EMIHUDRAFT_360281 – Long-chain specific acyl-CoA dehydrogenase, Emiliania huxleyi

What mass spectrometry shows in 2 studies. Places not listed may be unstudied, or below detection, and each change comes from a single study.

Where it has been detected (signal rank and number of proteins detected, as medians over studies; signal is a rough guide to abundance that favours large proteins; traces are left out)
  cultured cells [#370 of 2300 (2 studies, 230 to 510)]

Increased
  Emiliania huxleyi cultures | 100 nM HHQ vs DMSO control | 1.9× (n=4)
  axenic Emiliania huxleyi CCMP2090 cultures | 100 ng/ml HHQ vs DMSO vehicle control | 2.8× (n=4)